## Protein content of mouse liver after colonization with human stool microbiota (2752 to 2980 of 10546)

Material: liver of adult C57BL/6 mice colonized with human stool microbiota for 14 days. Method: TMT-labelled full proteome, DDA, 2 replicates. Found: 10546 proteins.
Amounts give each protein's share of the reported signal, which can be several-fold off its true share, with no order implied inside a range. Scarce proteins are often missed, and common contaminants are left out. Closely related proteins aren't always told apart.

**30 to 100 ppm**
{"symbol": "Abca8b", "protein id": "Q8K440", "protein name": "ABC-type organic anion transporter ABCA8B"}
{"symbol": "Abhd6", "protein id": "Q8R2Y0", "protein name": "Monoacylglycerol lipase ABHD6"}
{"symbol": "Actn2", "protein id": "Q9JI91", "protein name": "Alpha-actinin-2"}
{"symbol": "Ada", "protein id": "P03958", "protein name": "Adenosine deaminase"}
{"symbol": "Adam10", "protein id": "O35598", "protein name": "Disintegrin and metalloproteinase domain-containing protein 10"}
{"symbol": "Adam22", "protein id": "Q9R1V6", "protein name": "Disintegrin and metalloproteinase domain-containing protein 22"}
{"symbol": "Afg2a", "protein id": "Q3UMC0", "protein name": "ATPase family gene 2 protein homolog A"}
{"symbol": "Agfg2", "protein id": "Q80WC7", "protein name": "Arf-GAP domain and FG repeat-containing protein 2"}
{"symbol": "Ankrd17", "protein id": "Q99NH0", "protein name": "Ankyrin repeat domain-containing protein 17"}
{"symbol": "Ap2s1", "protein id": "P62743", "protein name": "AP-2 complex subunit sigma"}
{"symbol": "App", "protein id": "P12023", "protein name": "Amyloid-beta precursor protein"}
{"symbol": "Appl1", "protein id": "Q8K3H0", "protein name": "DCC-interacting protein 13-alpha"}
{"symbol": "Araf", "protein id": "P04627", "protein name": "Serine/threonine-protein kinase A-Raf"}
{"symbol": "Arap1", "protein id": "Q4LDD4", "protein name": "Arf-GAP with Rho-GAP domain, ANK repeat and PH domain-containing protein 1"}
{"symbol": "Arid1a", "protein id": "A2BH40", "protein name": "AT-rich interactive domain-containing protein 1A"}
{"symbol": "Arih1", "protein id": "Q9Z1K5", "protein name": "E3 ubiquitin-protein ligase ARIH1"}
{"symbol": "Armc1", "protein id": "Q9D7A8", "protein name": "Armadillo repeat-containing protein 1"}
{"symbol": "Asgr2", "protein id": "P24721", "protein name": "Asialoglycoprotein receptor 2"}
{"symbol": "Atg16l1", "protein id": "Q8C0J2", "protein name": "Autophagy-related protein 16-1"}
{"symbol": "Atg2b", "protein id": "Q80XK6", "protein name": "Autophagy-related protein 2 homolog B"}
{"symbol": "Atl1", "protein id": "Q8BH66", "protein name": "Atlastin-1"}
{"symbol": "Atp1b3", "protein id": "P97370", "protein name": "Sodium/potassium-transporting ATPase subunit beta-3"}
{"symbol": "Bcan", "protein id": "Q61361", "protein name": "Brevican core protein"}
{"symbol": "Bche", "protein id": "Q03311", "protein name": "Cholinesterase"}
{"symbol": "Bltp1", "protein id": "A2AAE1", "protein name": "Bridge-like lipid transfer protein family member 1"}
{"symbol": "Bod1l", "protein id": "E9Q6J5", "protein name": "Biorientation of chromosomes in cell division protein 1-like 1"}
{"symbol": "Bola3", "protein id": "Q8CEI1", "protein name": "BolA-like protein 3"}
{"symbol": "Brd4", "protein id": "Q9ESU6", "protein name": "Bromodomain-containing protein 4"}
{"symbol": "Brsk2", "protein id": "Q69Z98", "protein name": "Serine/threonine-protein kinase BRSK2"}
{"symbol": "C6", "protein id": "E9Q6D8", "protein name": "Complement component C6"}
{"symbol": "Cacna2d1", "protein id": "O08532", "protein name": "Voltage-dependent calcium channel subunit alpha-2/delta-1"}
{"symbol": "Camk4", "protein id": "P08414", "protein name": "Calcium/calmodulin-dependent protein kinase type IV"}
{"symbol": "Camsap1", "protein id": "A2AHC3", "protein name": "Calmodulin-regulated spectrin-associated protein 1"}
{"symbol": "Cdc42bpa", "protein id": "Q3UU96", "protein name": "Serine/threonine-protein kinase MRCK alpha"}
{"symbol": "Chchd6", "protein id": "Q91VN4", "protein name": "MICOS complex subunit Mic25"}
{"symbol": "Cherp", "protein id": "Q8CGZ0", "protein name": "Calcium homeostasis endoplasmic reticulum protein"}
{"symbol": "Cntnap1", "protein id": "O54991", "protein name": "Contactin-associated protein 1"}
{"symbol": "Coa7", "protein id": "Q921H9", "protein name": "Cytochrome c oxidase assembly factor 7"}
{"symbol": "Cog3", "protein id": "Q8CI04", "protein name": "Conserved oligomeric Golgi complex subunit 3"}
{"symbol": "Col6a5", "protein id": "A6H584", "protein name": "Collagen alpha-5(VI) chain"}
{"symbol": "Coq3", "protein id": "Q8BMS4", "protein name": "Ubiquinone biosynthesis O-methyltransferase, mitochondrial"}
{"symbol": "Cpn2", "protein id": "Q9DBB9", "protein name": "Carboxypeptidase N subunit 2"}
{"symbol": "Cpsf7", "protein id": "Q8BTV2", "protein name": "Cleavage and polyadenylation specificity factor subunit 7"}
{"symbol": "Crip1", "protein id": "P63254", "protein name": "Cysteine-rich protein 1"}
{"symbol": "Csnk2b", "protein id": "P67871", "protein name": "Casein kinase II subunit beta"}
{"symbol": "Csrp1", "protein id": "P97315", "protein name": "Cysteine and glycine-rich protein 1"}
{"symbol": "Cwc15", "protein id": "Q9JHS9", "protein name": "Spliceosome-associated protein CWC15 homolog"}
{"symbol": "Cyp2c69", "protein id": "E9PXC3", "protein name": "Cytochrome P450, family 2, subfamily c, polypeptide 69"}
{"symbol": "Cyp4f13", "protein id": "Q99N19", "protein name": "Cytochrome P450 CYP4F13"}
{"symbol": "Czib", "protein id": "Q8BHG2", "protein name": "CXXC motif containing zinc binding protein"}
{"symbol": "Daam2", "protein id": "Q80U19", "protein name": "Disheveled-associated activator of morphogenesis 2"}
{"symbol": "Dapk1", "protein id": "Q80YE7", "protein name": "Death-associated protein kinase 1"}
{"symbol": "Dcaf8", "protein id": "Q8N7N5", "protein name": "DDB1- and CUL4-associated factor 8"}
{"symbol": "Dcakd", "protein id": "Q8BHC4", "protein name": "Dephospho-CoA kinase domain-containing protein"}
{"symbol": "Dis3", "protein id": "Q9CSH3", "protein name": "Exosome complex exonuclease RRP44"}
{"symbol": "Dnajc1", "protein id": "Q61712", "protein name": "DnaJ homolog subfamily C member 1"}
{"symbol": "Dnajc2", "protein id": "P54103", "protein name": "DnaJ homolog subfamily C member 2"}
{"symbol": "Dnajc25", "protein id": "A2ALW5", "protein name": "DnaJ homolog subfamily C member 25"}
{"symbol": "Ecm1", "protein id": "Q61508", "protein name": "Extracellular matrix protein 1"}
{"symbol": "Eif1", "protein id": "P48024", "protein name": "Eukaryotic translation initiation factor 1"}
{"symbol": "Elmo1", "protein id": "Q8BPU7", "protein name": "Engulfment and cell motility protein 1"}
{"symbol": "Elp3", "protein id": "Q9CZX0", "protein name": "Elongator complex protein 3"}
{"symbol": "Eml1", "protein id": "Q05BC3", "protein name": "Echinoderm microtubule-associated protein-like 1"}
{"symbol": "Ensa", "protein id": "P60840", "protein name": "Alpha-endosulfine"}
{"symbol": "Ermp1", "protein id": "Q3UVK0", "protein name": "Endoplasmic reticulum metallopeptidase 1"}
{"symbol": "Esrp2", "protein id": "Q8K0G8", "protein name": "Epithelial splicing regulatory protein 2"}
{"symbol": "Ewsr1", "protein id": "Q61545", "protein name": "RNA-binding protein EWS"}
{"symbol": "Fhip2a", "protein id": "Q8CDM8", "protein name": "FHF complex subunit HOOK interacting protein 2A"}
{"symbol": "Gabarap", "protein id": "Q9DCD6", "protein name": "Gamma-aminobutyric acid receptor-associated protein"}
{"symbol": "Gas7", "protein id": "Q60780", "protein name": "Growth arrest-specific protein 7"}
{"symbol": "Gcc1", "protein id": "Q9D4H2", "protein name": "GRIP and coiled-coil domain-containing protein 1"}
{"symbol": "Get3", "protein id": "O54984", "protein name": "ATPase GET3"}
{"symbol": "Gga3", "protein id": "Q8BMI3", "protein name": "ADP-ribosylation factor-binding protein GGA3"}
{"symbol": "Glb1", "protein id": "P23780", "protein name": "Beta-galactosidase"}
{"symbol": "Glyr1", "protein id": "Q922P9", "protein name": "Cytokine-like nuclear factor N-PAC"}
{"symbol": "Gm2a", "protein id": "Q60648", "protein name": "Ganglioside GM2 activator"}
{"symbol": "Gmppa", "protein id": "Q922H4", "protein name": "Mannose-1-phosphate guanylyltransferase regulatory subunit alpha"}
{"symbol": "Gosr1", "protein id": "O88630", "protein name": "Golgi SNAP receptor complex member 1"}
{"symbol": "Grk2", "protein id": "Q99MK8", "protein name": "Beta-adrenergic receptor kinase 1"}
{"symbol": "Gsta1", "protein id": "P13745", "protein name": "Glutathione S-transferase A1"}
{"symbol": "Gucy1a1", "protein id": "Q9ERL9", "protein name": "Guanylate cyclase soluble subunit alpha-1"}
{"symbol": "H1-3", "protein id": "P43277", "protein name": "Histone H1.3"}
{"symbol": "Idnk", "protein id": "Q8R0J8", "protein name": "Probable gluconokinase"}
{"symbol": "Itga6", "protein id": "Q61739", "protein name": "Integrin alpha-6"}
{"symbol": "Itgb3", "protein id": "O54890", "protein name": "Integrin beta-3"}
{"symbol": "Itprid2", "protein id": "Q922B9", "protein name": "Protein ITPRID2"}
{"symbol": "Kank1", "protein id": "E9Q238", "protein name": "KN motif and ankyrin repeat domains 1"}
{"symbol": "Kif1b", "protein id": "Q60575", "protein name": "Kinesin-like protein KIF1B"}
{"symbol": "Kpna1", "protein id": "Q60960", "protein name": "Importin subunit alpha-5"}
{"symbol": "Krt7", "protein id": "Q9DCV7", "protein name": "Keratin, type II cytoskeletal 7"}
{"symbol": "Lcmt1", "protein id": "A0A0U1RNF2", "protein name": "Leucine carboxyl methyltransferase 1"}
{"symbol": "Lgals3bp", "protein id": "Q07797", "protein name": "Galectin-3-binding protein"}
{"symbol": "Lifr", "protein id": "P42703", "protein name": "Leukemia inhibitory factor receptor"}
{"symbol": "Lig3", "protein id": "P97386", "protein name": "DNA ligase 3"}
{"symbol": "Lipe", "protein id": "P54310", "protein name": "Hormone-sensitive lipase"}
{"symbol": "Lyn", "protein id": "P25911", "protein name": "Tyrosine-protein kinase Lyn"}
{"symbol": "Maip1", "protein id": "Q8BHE8", "protein name": "m-AAA protease-interacting protein 1, mitochondrial"}
{"symbol": "Map2k4", "protein id": "P47809", "protein name": "Dual specificity mitogen-activated protein kinase kinase 4"}
{"symbol": "Map4k3", "protein id": "Q99JP0", "protein name": "Mitogen-activated protein kinase kinase kinase kinase 3"}
{"symbol": "Map7d1", "protein id": "A2AJI0", "protein name": "MAP7 domain-containing protein 1"}
{"symbol": "Mapk10", "protein id": "Q61831", "protein name": "Mitogen-activated protein kinase 10"}
{"symbol": "Mat2b", "protein id": "Q99LB6", "protein name": "Methionine adenosyltransferase 2 subunit beta"}
{"symbol": "Mboat7", "protein id": "Q8CHK3", "protein name": "Membrane-bound acylglycerophosphatidylinositol O-acyltransferase MBOAT7"}
{"symbol": "Mcts1", "protein id": "Q9DB27", "protein name": "Malignant T-cell-amplified sequence 1"}
{"symbol": "Me3", "protein id": "Q8BMF3", "protein name": "NADP-dependent malic enzyme, mitochondrial"}
{"symbol": "Mme", "protein id": "Q61391", "protein name": "Neprilysin"}
{"symbol": "Mospd2", "protein id": "Q9CWP6", "protein name": "Motile sperm domain-containing protein 2"}
{"symbol": "Mrpl16", "protein id": "Q99N93", "protein name": "Large ribosomal subunit protein uL16m"}
{"symbol": "Mrpl2", "protein id": "Q9D773", "protein name": "Large ribosomal subunit protein uL2m"}
{"symbol": "Mrpl22", "protein id": "Q8BU88", "protein name": "Large ribosomal subunit protein uL22m"}
{"symbol": "Mrpl45", "protein id": "Q9D0Q7", "protein name": "Large ribosomal subunit protein mL45"}
{"symbol": "Mrps12", "protein id": "O35680", "protein name": "Small ribosomal subunit protein uS12m"}
{"symbol": "Mrps23", "protein id": "Q8VE22", "protein name": "Small ribosomal subunit protein mS23"}
{"symbol": "Mt-Cyb", "protein id": "P00158", "protein name": "Cytochrome b"}
{"symbol": "Mta1", "protein id": "Q8K4B0", "protein name": "Metastasis-associated protein MTA1"}
{"symbol": "Nae1", "protein id": "Q8VBW6", "protein name": "NEDD8-activating enzyme E1 regulatory subunit"}
{"symbol": "Ncor1", "protein id": "Q60974", "protein name": "Nuclear receptor corepressor 1"}
{"symbol": "Ndufaf1", "protein id": "Q9CWX2", "protein name": "Complex I intermediate-associated protein 30, mitochondrial"}
{"symbol": "Ngef", "protein id": "Q8CHT1", "protein name": "Ephexin-1"}
{"symbol": "Nmral1", "protein id": "Q8K2T1", "protein name": "NmrA-like family domain-containing protein 1"}
{"symbol": "Nucb2", "protein id": "P81117", "protein name": "Nucleobindin-2"}
{"symbol": "Oxa1l", "protein id": "Q8BGA9", "protein name": "Mitochondrial inner membrane protein OXA1L"}
{"symbol": "Pak2", "protein id": "Q8CIN4", "protein name": "Serine/threonine-protein kinase PAK 2"}
{"symbol": "Pald1", "protein id": "P70261", "protein name": "Paladin"}
{"symbol": "Parp3", "protein id": "Q3ULW8", "protein name": "Protein mono-ADP-ribosyltransferase PARP3"}
{"symbol": "Pex5", "protein id": "O09012", "protein name": "Peroxisomal targeting signal 1 receptor"}
{"symbol": "Pgam5", "protein id": "Q8BX10", "protein name": "Serine/threonine-protein phosphatase PGAM5, mitochondrial"}
{"symbol": "Phka2", "protein id": "Q8BWJ3", "protein name": "Phosphorylase b kinase regulatory subunit alpha, liver isoform"}
{"symbol": "Pigs", "protein id": "Q6PD26", "protein name": "GPI-anchor transamidase component PIGS"}
{"symbol": "Pin1", "protein id": "Q9QUR7", "protein name": "Peptidyl-prolyl cis-trans isomerase NIMA-interacting 1"}
{"symbol": "Pir", "protein id": "Q9D711", "protein name": "Pirin"}
{"symbol": "Pls1", "protein id": "Q3V0K9", "protein name": "Plastin-1"}
{"symbol": "Plxnb1", "protein id": "Q8CJH3", "protein name": "Plexin-B1"}
{"symbol": "Pnliprp1", "protein id": "Q5BKQ4", "protein name": "Inactive pancreatic lipase-related protein 1"}
{"symbol": "Ppil2", "protein id": "Q9D787", "protein name": "RING-type E3 ubiquitin-protein ligase PPIL2"}
{"symbol": "Ppm1g", "protein id": "Q61074", "protein name": "Protein phosphatase 1G"}
{"symbol": "Ppox", "protein id": "P51175", "protein name": "Protoporphyrinogen oxidase"}
{"symbol": "Ppp1r9a", "protein id": "H3BJD6", "protein name": "Protein phosphatase 1, regulatory subunit 9A"}
{"symbol": "Ppp6r1", "protein id": "Q7TSI3", "protein name": "Serine/threonine-protein phosphatase 6 regulatory subunit 1"}
{"symbol": "Prkcd", "protein id": "P28867", "protein name": "Protein kinase C delta type"}
{"symbol": "Prmt5", "protein id": "Q8CIG8", "protein name": "Protein arginine N-methyltransferase 5"}
{"symbol": "Prpf4", "protein id": "Q9DAW6", "protein name": "U4/U6 small nuclear ribonucleoprotein Prp4"}
{"symbol": "Prph", "protein id": "P15331", "protein name": "Peripherin"}
{"symbol": "Psme3", "protein id": "P61290", "protein name": "Proteasome activator complex subunit 3"}
{"symbol": "Psmf1", "protein id": "Q8BHL8", "protein name": "Proteasome inhibitor PI31 subunit"}
{"symbol": "Ptges3", "protein id": "Q9R0Q7", "protein name": "Prostaglandin E synthase 3"}
{"symbol": "Ptpn1", "protein id": "P35821", "protein name": "Tyrosine-protein phosphatase non-receptor type 1"}
{"symbol": "Ptprf", "protein id": "A2A8L5", "protein name": "Receptor-type tyrosine-protein phosphatase F"}
{"symbol": "Pxn", "protein id": "Q8VI36", "protein name": "Paxillin"}
{"symbol": "Q8WUR0", "protein id": "Q8WUR0", "protein name": "Protein C19orf12 homolog"}
{"symbol": "Rad50", "protein id": "P70388", "protein name": "DNA repair protein RAD50"}
{"symbol": "Ralgapa1", "protein id": "Q6GYP7", "protein name": "Ral GTPase-activating protein subunit alpha-1"}
{"symbol": "Rassf8", "protein id": "Q8CJ96", "protein name": "Ras association domain-containing protein 8"}
{"symbol": "Rb1cc1", "protein id": "Q9ESK9", "protein name": "RB1-inducible coiled-coil protein 1"}
{"symbol": "Rbm15", "protein id": "Q0VBL3", "protein name": "RNA-binding protein 15"}
{"symbol": "Rbm17", "protein id": "Q8JZX4", "protein name": "Splicing factor 45"}
{"symbol": "Rbm22", "protein id": "Q8BHS3", "protein name": "Pre-mRNA-splicing factor RBM22"}
{"symbol": "Rbm6", "protein id": "S4R1W5", "protein name": "RNA-binding motif protein 6"}
{"symbol": "Rhog", "protein id": "P84096", "protein name": "Rho-related GTP-binding protein RhoG"}
{"symbol": "Rictor", "protein id": "Q6QI06", "protein name": "Rapamycin-insensitive companion of mTOR"}
{"symbol": "Rnf20", "protein id": "Q5DTM8", "protein name": "E3 ubiquitin-protein ligase BRE1A"}
{"symbol": "Rpa1", "protein id": "Q8VEE4", "protein name": "Replication protein A 70 kDa DNA-binding subunit"}
{"symbol": "S100a6", "protein id": "P14069", "protein name": "Protein S100-A6"}
{"symbol": "Sco1", "protein id": "Q5SUC9", "protein name": "Protein SCO1 homolog, mitochondrial"}
{"symbol": "Sema4g", "protein id": "Q9WUH7", "protein name": "Semaphorin-4G"}
{"symbol": "Septin11", "protein id": "Q8C1B7", "protein name": "Septin-11"}
{"symbol": "Serpini2", "protein id": "Q9JK88", "protein name": "Serpin I2"}
{"symbol": "Sgip1", "protein id": "Q8VD37", "protein name": "SH3-containing GRB2-like protein 3-interacting protein 1"}
{"symbol": "Sgta", "protein id": "Q8BJU0", "protein name": "Small glutamine-rich tetratricopeptide repeat-containing protein alpha"}
{"symbol": "Sh3bgrl", "protein id": "Q9JJU8", "protein name": "Adapter Sh3bgrl"}
{"symbol": "Shroom2", "protein id": "A2ALU4", "protein name": "Protein Shroom2"}
{"symbol": "Slc22a12", "protein id": "Q8CFZ5", "protein name": "Solute carrier family 22 member 12"}
{"symbol": "Slc4a1ap", "protein id": "E9PX68", "protein name": "Solute carrier family 4 (anion exchanger), member 1, adaptor protein"}
{"symbol": "Slc5a8", "protein id": "Q8BYF6", "protein name": "Sodium-coupled monocarboxylate transporter 1"}
{"symbol": "Snap29", "protein id": "Q9ERB0", "protein name": "Synaptosomal-associated protein 29"}
{"symbol": "Snrk", "protein id": "Q8VDU5", "protein name": "SNF-related serine/threonine-protein kinase"}
{"symbol": "Snrpa", "protein id": "Q62189", "protein name": "U1 small nuclear ribonucleoprotein A"}
{"symbol": "Snta1", "protein id": "Q61234", "protein name": "Alpha-1-syntrophin"}
{"symbol": "Sod3", "protein id": "O09164", "protein name": "Extracellular superoxide dismutase [Cu-Zn]"}
{"symbol": "Sos1", "protein id": "Q62245", "protein name": "Son of sevenless homolog 1"}
{"symbol": "Sp100", "protein id": "O35892", "protein name": "Nuclear autoantigen Sp-100"}
{"symbol": "Spast", "protein id": "Q9QYY8", "protein name": "Spastin"}
{"symbol": "Specc1", "protein id": "Q5SXY1", "protein name": "Cytospin-B"}
{"symbol": "Sra1", "protein id": "Q80VJ2", "protein name": "Steroid receptor RNA activator 1"}
{"symbol": "Srd5a1", "protein id": "Q68FF9", "protein name": "3-oxo-5-alpha-steroid 4-dehydrogenase 1"}
{"symbol": "Srgap2", "protein id": "Q91Z67", "protein name": "SLIT-ROBO Rho GTPase-activating protein 2"}
{"symbol": "Srrm1", "protein id": "Q52KI8", "protein name": "Serine/arginine repetitive matrix protein 1"}
{"symbol": "Srsf4", "protein id": "Q8VE97", "protein name": "Serine/arginine-rich splicing factor 4"}
{"symbol": "Srsf7", "protein id": "Q8BL97", "protein name": "Serine/arginine-rich splicing factor 7"}
{"symbol": "Stat6", "protein id": "P52633", "protein name": "Signal transducer and transcription activator 6"}
{"symbol": "Stom", "protein id": "P54116", "protein name": "Stomatin"}
{"symbol": "Synj2bp", "protein id": "Q9D6K5", "protein name": "Synaptojanin-2-binding protein"}
{"symbol": "Tex264", "protein id": "E9Q137", "protein name": "Testis-expressed protein 264 homolog"}
{"symbol": "Thtpa", "protein id": "Q8JZL3", "protein name": "Thiamine-triphosphatase"}
{"symbol": "Thyn1", "protein id": "Q91YJ3", "protein name": "Thymocyte nuclear protein 1"}
{"symbol": "Tinagl1", "protein id": "Q99JR5", "protein name": "Tubulointerstitial nephritis antigen-like"}
{"symbol": "Tm9sf3", "protein id": "Q9ET30", "protein name": "Transmembrane 9 superfamily member 3"}
{"symbol": "Tmed9", "protein id": "Q99KF1", "protein name": "Transmembrane emp24 domain-containing protein 9"}
{"symbol": "Tmem126a", "protein id": "Q9D8Y1", "protein name": "Transmembrane protein 126A"}
{"symbol": "Tmem135", "protein id": "Q9CYV5", "protein name": "Transmembrane protein 135"}
{"symbol": "Tnik", "protein id": "P83510", "protein name": "Traf2 and NCK-interacting protein kinase"}
{"symbol": "Tns3", "protein id": "Q5SSZ5", "protein name": "Tensin-3"}
{"symbol": "Tom1", "protein id": "O88746", "protein name": "Target of Myb1 membrane trafficking protein"}
{"symbol": "Tomm34", "protein id": "Q9CYG7", "protein name": "Mitochondrial import receptor subunit TOM34"}
{"symbol": "Tp53bp2", "protein id": "Q8CG79", "protein name": "Apoptosis-stimulating of p53 protein 2"}
{"symbol": "Tsg101", "protein id": "Q61187", "protein name": "Tumor susceptibility gene 101 protein"}
{"symbol": "Tsnax", "protein id": "Q9QZE7", "protein name": "Translin-associated protein X"}
{"symbol": "Ttc39b", "protein id": "Q8BYY4", "protein name": "Tetratricopeptide repeat protein 39B"}
{"symbol": "Ttll12", "protein id": "Q3UDE2", "protein name": "Tubulin--tyrosine ligase-like protein 12"}
{"symbol": "Tut7", "protein id": "Q5BLK4", "protein name": "Terminal uridylyltransferase 7"}
{"symbol": "Txndc12", "protein id": "Q9CQU0", "protein name": "Thioredoxin domain-containing protein 12"}
{"symbol": "Uba5", "protein id": "Q8VE47", "protein name": "Ubiquitin-like modifier-activating enzyme 5"}
{"symbol": "Ube3c", "protein id": "Q80U95", "protein name": "Ubiquitin-protein ligase E3C"}
{"symbol": "Ube4b", "protein id": "Q9ES00", "protein name": "Ubiquitin conjugation factor E4 B"}
{"symbol": "Ubqln1", "protein id": "Q8R317", "protein name": "Ubiquilin-1"}
{"symbol": "Ubr1", "protein id": "O70481", "protein name": "E3 ubiquitin-protein ligase UBR1"}
{"symbol": "Ubr2", "protein id": "Q6WKZ8", "protein name": "E3 ubiquitin-protein ligase UBR2"}
{"symbol": "Upf2", "protein id": "A2AT37", "protein name": "Regulator of nonsense transcripts 2"}
{"symbol": "Use1", "protein id": "Q9CQ56", "protein name": "Vesicle transport protein USE1"}
{"symbol": "Vac14", "protein id": "Q80WQ2", "protein name": "Protein VAC14 homolog"}
{"symbol": "Vps50", "protein id": "Q8CI71", "protein name": "Syndetin"}
{"symbol": "Vrk1", "protein id": "Q80X41", "protein name": "Serine/threonine-protein kinase VRK1"}
{"symbol": "Wasf2", "protein id": "Q8BH43", "protein name": "Actin-binding protein WASF2"}
{"symbol": "Wbp11", "protein id": "Q923D5", "protein name": "WW domain-binding protein 11"}
{"symbol": "Wbp2", "protein id": "P97765", "protein name": "WW domain-binding protein 2"}
{"symbol": "Wdr33", "protein id": "Q8K4P0", "protein name": "pre-mRNA 3' end processing protein WDR33"}
{"symbol": "Wdr82", "protein id": "Q8BFQ4", "protein name": "WD repeat-containing protein 82"}
{"symbol": "Xrn1", "protein id": "P97789", "protein name": "5'-3' exoribonuclease 1"}
{"symbol": "Ylpm1", "protein id": "Q9R0I7", "protein name": "YLP motif-containing protein 1"}